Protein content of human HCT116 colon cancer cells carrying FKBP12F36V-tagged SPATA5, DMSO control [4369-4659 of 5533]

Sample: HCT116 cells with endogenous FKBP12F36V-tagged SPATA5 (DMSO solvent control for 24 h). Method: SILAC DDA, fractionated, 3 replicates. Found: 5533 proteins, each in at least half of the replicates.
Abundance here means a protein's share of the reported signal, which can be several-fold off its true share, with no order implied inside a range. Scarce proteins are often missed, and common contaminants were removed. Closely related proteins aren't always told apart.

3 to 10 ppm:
Gene	Description
ABCB10	ATP-binding cassette sub-family B member 10, mitochondrial
ACAD10	Acyl-CoA dehydrogenase family member 10
AFF4	AF4/FMR2 family member 4
AFTPH	Aftiphilin
AHCYL2	Adenosylhomocysteinase 3
AJUBA	LIM domain-containing protein ajuba
AKAP17A	A-kinase anchor protein 17A
ALKBH2	DNA oxidative demethylase ALKBH2
ANKRD28	Serine/threonine-protein phosphatase 6 regulatory ankyrin repeat subunit A
APBB2	Amyloid beta precursor protein binding family B member 2
APOBEC3F	DNA dC->dU-editing enzyme APOBEC-3F
ARHGAP27	Rho GTPase-activating protein 27
ARMH3	Armadillo-like helical domain-containing protein 3
ARPIN	Arpin
ARRB2	Beta-arrestin-2
ATG12	Ubiquitin-like protein ATG12
ATG9A	Autophagy-related protein 9A
ATXN7L3B	Ataxin-7-like protein 3B
AUH	Methylglutaconyl-CoA hydratase, mitochondrial
BCR	Breakpoint cluster region protein
BET1L	BET1-like protein
BLOC1S3	Biogenesis of lysosome-related organelles complex 1 subunit 3
BLOC1S5	Biogenesis of lysosome-related organelles complex 1 subunit 5
BRD7	Bromodomain-containing protein 7
BTRC	F-box/WD repeat-containing protein 1A
C14orf119	Uncharacterized protein C14orf119
C15orf40	UPF0235 protein C15orf40
C1orf50	Uncharacterized protein C1orf50
CACUL1	CDK2-associated and cullin domain-containing protein 1
CARNMT1	Carnosine N-methyltransferase
CCDC186	Coiled-coil domain-containing protein 186
CCDC93	Coiled-coil domain-containing protein 93
CCNE1	G1/S-specific cyclin-E1
CD40	Tumor necrosis factor receptor superfamily member 5
CDC42BPG	Serine/threonine-protein kinase MRCK gamma
CDCA3	Cell division cycle-associated protein 3
CDS2	Phosphatidate cytidylyltransferase 2
CETN3	Centrin-3
CHAC2	Glutathione-specific gamma-glutamylcyclotransferase 2
CHD2	Chromodomain-helicase-DNA-binding protein 2
CIAO3	Cytosolic iron-sulfur assembly component 3
CIB1	Calcium and integrin-binding protein 1
CLPTM1L	Lipid scramblase CLPTM1L
CNOT6L	CCR4-NOT transcription complex subunit 6-like
COQ7	NADPH-dependent 3-demethoxyubiquinone 3-hydroxylase, mitochondrial
CSNK1G3	Casein kinase I isoform gamma-3
CTDSPL2	CTD small phosphatase-like protein 2
CTPS2	CTP synthase 2
CUEDC2	CUE domain-containing protein 2
CXorf38	Uncharacterized protein CXorf38
CYB5R2	NADH-cytochrome b5 reductase 2
CYSRT1	Cysteine-rich tail protein 1
D2HGDH	D-2-hydroxyglutarate dehydrogenase, mitochondrial
DCP1B	mRNA-decapping enzyme 1B
DCUN1D3	DCN1-like protein 3
DENND10/DENND10P1	DENN domain-containing protein 10
DGCR8	Microprocessor complex subunit DGCR8
DIXDC1	Dixin
DLG3	Disks large homolog 3
DNAJB4	DnaJ homolog subfamily B member 4
DNAJC16	DnaJ homolog subfamily C member 16
DSCC1	Sister chromatid cohesion protein DCC1
DTNBP1	Dysbindin
EDRF1	Erythroid differentiation-related factor 1
EEF1AKMT4/EEF1AKMT4-ECE2	EEF1A lysine methyltransferase 4
EIF4E2	Eukaryotic translation initiation factor 4E type 2
ELL	RNA polymerase II elongation factor ELL
ELMO2	Engulfment and cell motility protein 2
EMC10	ER membrane protein complex subunit 10
EP400	E1A-binding protein p400
ERICH5	Glutamate-rich protein 5
ESS2	Splicing factor ESS-2 homolog
EXTL2	Exostosin-like 2
FAM133B/FAM133A	Protein FAM133B
FAM168A	Protein FAM168A
FAM241A	Uncharacterized protein FAM241A
FAM83B	Protein FAM83B
FAM83F	Protein FAM83F
FARS2	Phenylalanine--tRNA ligase, mitochondrial
FBXO7	F-box only protein 7
FER1L4	Fer-1-like protein 4
FHL1	Four and a half LIM domains protein 1
FIBP	Acidic fibroblast growth factor intracellular-binding protein
FKBP14	Peptidyl-prolyl cis-trans isomerase FKBP14
FMC1	Protein FMC1 homolog
FOXO3	Forkhead box protein O3
FZD6	Frizzled-6
GALNS	N-acetylgalactosamine-6-sulfatase
GALNT2	Polypeptide N-acetylgalactosaminyltransferase 2
GCFC2	Intron Large complex component GCFC2
GHDC	GH3 domain-containing protein
GNAQ	Guanine nucleotide-binding protein G(q) subunit alpha
GOLPH3L	Golgi phosphoprotein 3-like
GSE1	Genetic suppressor element 1
GULP1	PTB domain-containing engulfment adapter protein 1
HDAC6	Protein deacetylase HDAC6
HELZ	Probable helicase with zinc finger domain
HEMK2	Methyltransferase HEMK2
HGFAC	Hepatocyte growth factor activator serine protease
HLCS	Biotin--protein ligase
HSD17B7	3-keto-steroid reductase/17-beta-hydroxysteroid dehydrogenase 7
HSPA2	Heat shock-related 70 kDa protein 2
ICMT	Protein-S-isoprenylcysteine O-methyltransferase
IGFBP2	Insulin-like growth factor-binding protein 2
ISG20L2	Interferon-stimulated 20 kDa exonuclease-like 2
ITGA5	Integrin alpha-5
JAK1	Tyrosine-protein kinase JAK1
JMJD1C	Probable JmjC domain-containing histone demethylation protein 2C
KATNA1	Katanin p60 ATPase-containing subunit A1
KATNAL1	Katanin p60 ATPase-containing subunit A-like 1
KDELR1/KDELR2	ER lumen protein-retaining receptor 1
KDM3A	Lysine-specific demethylase 3A
KLF16	Krueppel-like factor 16
KMT2A	Histone-lysine N-methyltransferase 2A
LAMTOR2	Ragulator complex protein LAMTOR2
LMF2	Lipase maturation factor 2
LPCAT3	Lysophospholipid acyltransferase 5
LRRC8E	Volume-regulated anion channel subunit LRRC8E
MACROD1	ADP-ribose glycohydrolase MACROD1
MAN1A1	Mannosyl-oligosaccharide 1,2-alpha-mannosidase IA
MAP3K7	Mitogen-activated protein kinase kinase kinase 7
MAPK9	Mitogen-activated protein kinase 9
MARVELD3	MARVEL domain-containing protein 3
MBLAC2	Acyl-coenzyme A thioesterase MBLAC2
MED18	Mediator of RNA polymerase II transcription subunit 18
MED6	Mediator of RNA polymerase II transcription subunit 6
MET	Hepatocyte growth factor receptor
METTL2B	tRNA N(3)-cytidine methyltransferase METTL2B
MICALL2	MICAL-like protein 2
MICU1	Calcium uptake protein 1, mitochondrial
MIF4GD	MIF4G domain-containing protein
MINDY3	Ubiquitin carboxyl-terminal hydrolase MINDY-3
MINK1	Misshapen-like kinase 1
MLXIPL	Carbohydrate-responsive element-binding protein
MSLN	Mesothelin
MT-ND4	NADH-ubiquinone oxidoreductase chain 4
MT1E	Metallothionein-1E
MTFR1L	Mitochondrial fission regulator 1-like
MTIF3	Translation initiation factor IF-3, mitochondrial
MYL6B	Myosin light chain 6B
MYO5B	Unconventional myosin-Vb
NAAA	N-acylethanolamine-hydrolyzing acid amidase
NBDY	Negative regulator of P-body association
NCAPG2	Condensin-2 complex subunit G2
NCOR2	Nuclear receptor corepressor 2
NDC80	Kinetochore protein NDC80 homolog
NDRG2	Protein NDRG2
NDUFA11	NADH dehydrogenase [ubiquinone] 1 alpha subcomplex subunit 11
NEPRO	Nucleolus and neural progenitor protein
NHEJ1	Non-homologous end-joining factor 1
NME7	Nucleoside diphosphate kinase homolog 7
NMNAT1	Nicotinamide/nicotinic acid mononucleotide adenylyltransferase 1
NOTCH2	Neurogenic locus notch homolog protein 2
NRAS	GTPase NRas
NSL1	Kinetochore-associated protein NSL1 homolog
NSMCE4A	Non-structural maintenance of chromosomes element 4 homolog A
NSRP1	Nuclear speckle splicing regulatory protein 1
NUDT16	U8 snoRNA-decapping enzyme
OCC1	Overexpressed in colon carcinoma 1 protein
ODR4	Protein odr-4 homolog
ORC3	Origin recognition complex subunit 3
OXR1	Oxidation resistance protein 1
PAAF1	Proteasomal ATPase-associated factor 1
PANK2	Pantothenate kinase 2
PANX1	Pannexin-1
PARD6B	Partitioning defective 6 homolog beta
PCCA	Propionyl-CoA carboxylase alpha chain, mitochondrial
PCNT	Pericentrin
PEX3	Peroxisomal biogenesis factor 3
PHKG2	Phosphorylase b kinase gamma catalytic chain, liver/testis isoform
PIP4K2B	Phosphatidylinositol 5-phosphate 4-kinase type-2 beta
PIP4P1	Type 1 phosphatidylinositol 4,5-bisphosphate 4-phosphatase
PLD2	Phospholipase D2
PLEKHA1	Pleckstrin homology domain-containing family A member 1
PLEKHF1	Pleckstrin homology domain-containing family F member 1
PLP2	Proteolipid protein 2
PNISR	Arginine/serine-rich protein PNISR
POGLUT1	Protein O-glucosyltransferase 1
POGLUT3	Protein O-glucosyltransferase 3
POLA2	DNA polymerase alpha subunit B
POLE4	DNA polymerase epsilon subunit 4
POLR3F	DNA-directed RNA polymerase III subunit RPC6
POLR3G	DNA-directed RNA polymerase III subunit RPC7
PPIL2	RING-type E3 ubiquitin-protein ligase PPIL2
PPIP5K2	Inositol hexakisphosphate and diphosphoinositol-pentakisphosphate kinase 2
PPP2R5A	Serine/threonine-protein phosphatase 2A 56 kDa regulatory subunit alpha isoform
PPP3CB	Serine/threonine-protein phosphatase 2B catalytic subunit beta isoform
PRKCA	Protein kinase C alpha type
PRXL2B	Prostamide/prostaglandin F synthase
PUSL1	tRNA pseudouridine synthase-like 1
R3HDM1	R3H domain-containing protein 1
RAB25	Ras-related protein Rab-25
RAB3A	Ras-related protein Rab-3A
RAB8B	Ras-related protein Rab-8B
RAI1	Retinoic acid-induced protein 1
RBM47	RNA-binding protein 47
RBMS2	RNA-binding motif, single-stranded-interacting protein 2
RBX1	E3 ubiquitin-protein ligase RBX1
RFX1	MHC class II regulatory factor RFX1
RGPD8/RGPD5	RANBP2-like and GRIP domain-containing protein 8
RHOT1	Mitochondrial Rho GTPase 1
RPUSD4	Pseudouridylate synthase RPUSD4, mitochondrial
RRN3	RNA polymerase I-specific transcription initiation factor RRN3
RUSF1	RUS family member 1
SAC3D1	SAC3 domain-containing protein 1
SCAMP4	Secretory carrier-associated membrane protein 4
SELENOF	Selenoprotein F
SENP3	Sentrin-specific protease 3
SEPTIN6	Septin-6
SETD1A	Histone-lysine N-methyltransferase SETD1A
SETDB1	Histone-lysine N-methyltransferase SETDB1
SH2D3A	SH2 domain-containing protein 3A
SIRT3	NAD-dependent protein deacetylase sirtuin-3, mitochondrial
SLC25A20	Mitochondrial carnitine/acylcarnitine carrier protein
SLC30A7	Zinc transporter 7
SLC35F6	Solute carrier family 35 member F6
SLFN5	Schlafen family member 5
SMC1B	Structural maintenance of chromosomes protein 1B
SNX18	Sorting nexin-18
SPPL2A	Signal peptide peptidase-like 2A
SPTY2D1	Protein SPT2 homolog
STK11IP	Serine/threonine-protein kinase 11-interacting protein
STMN3	Stathmin-3
STXBP6	Syntaxin-binding protein 6
SULT2B1	Sulfotransferase 2B1
TADA2B	Transcriptional adapter 2-beta
TAF12	Transcription initiation factor TFIID subunit 12
TAF2	Transcription initiation factor TFIID subunit 2
TAF7	Transcription initiation factor TFIID subunit 7
TANC2	Protein TANC2
TAP2	Antigen peptide transporter 2
TBC1D10A	TBC1 domain family member 10A
TBC1D2	TBC1 domain family member 2A
TBC1D8B	TBC1 domain family member 8B
TBCEL	Tubulin-specific chaperone cofactor E-like protein
TCF12	Transcription factor 12
TCF7L2	Transcription factor 7-like 2
TDRKH	Tudor and KH domain-containing protein
THADA	tRNA (32-2'-O)-methyltransferase regulator THADA
TLE3	Transducin-like enhancer protein 3
TMEM192	Transmembrane protein 192
TMEM9B	Transmembrane protein 9B
TMX4	Thioredoxin-related transmembrane protein 4
TNRC6B	Trinucleotide repeat-containing gene 6B protein
TOE1	Target of EGR1 protein 1
TPRG1L	Tumor protein p63-regulated gene 1-like protein
TRABD	TraB domain-containing protein
TRAF6	TNF receptor-associated factor 6
TRAPPC12	Trafficking protein particle complex subunit 12
TRIB1	Tribbles homolog 1
TRIM21	E3 ubiquitin-protein ligase TRIM21
TRIM27	Zinc finger protein RFP
TRIM59	Tripartite motif-containing protein 59
TRMT2A	tRNA (uracil-5-)-methyltransferase homolog A
TXNRD2	Thioredoxin reductase 2, mitochondrial
UBAC2	Ubiquitin-associated domain-containing protein 2
UBE2D1/UBE2D4	Ubiquitin-conjugating enzyme E2 D1
UBE2E2/UBE2E3	Ubiquitin-conjugating enzyme E2 E2
UBL7	Ubiquitin-like protein 7
UQCC6	Ubiquinol-cytochrome c reductase complex assembly factor 6
URGCP	Up-regulator of cell proliferation
URI1	Unconventional prefoldin RPB5 interactor 1
USE1	Vesicle transport protein USE1
USP3	Ubiquitin carboxyl-terminal hydrolase 3
VEZF1	Vascular endothelial zinc finger 1
VIPAS39	Spermatogenesis-defective protein 39 homolog
VMA22	Vacuolar ATPase assembly protein VMA22
VPS35L	VPS35 endosomal protein-sorting factor-like
VPS36	Vacuolar protein-sorting-associated protein 36
VRK2	Serine/threonine-protein kinase VRK2
WASF1	Actin-binding protein WASF1
WASH6P/WASHC1/WASH4P	WAS protein family homolog 6
WDR37	WD repeat-containing protein 37
WDR4	tRNA (guanine-N(7)-)-methyltransferase non-catalytic subunit WDR4
WDR48	WD repeat-containing protein 48
WDR81	WD repeat-containing protein 81
WIPF2	WAS/WASL-interacting protein family member 2
WRAP53	Telomerase Cajal body protein 1
YIF1B	Protein YIF1B
ZBTB21	Zinc finger and BTB domain-containing protein 21
ZCCHC7	Zinc finger CCHC domain-containing protein 7
ZDHHC13	Palmitoyltransferase ZDHHC13
ZDHHC5	Palmitoyltransferase ZDHHC5
ZFAND6	AN1-type zinc finger protein 6
ZMYND8	Zinc finger MYND-type containing 8
ZNF146	Zinc finger protein OZF
ZNF148	Zinc finger protein 148
ZNF609	Zinc finger protein 609
ZNF629	Zinc finger protein 629
ZNF668	Zinc finger protein 668
ZNHIT2	Zinc finger HIT domain-containing protein 2